apg-6 (Autophagy-related protein 8) in Neurospora crassa

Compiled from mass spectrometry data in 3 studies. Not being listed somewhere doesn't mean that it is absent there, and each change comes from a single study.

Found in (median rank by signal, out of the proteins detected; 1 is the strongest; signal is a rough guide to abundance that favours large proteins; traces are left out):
  cultured cells: rank 1100 of 3200 (2 studies, 860 to 1300)
  conidia: rank 1300 of 3600 (1 study)
  mycelium: rank 1300 of 3600 (1 study)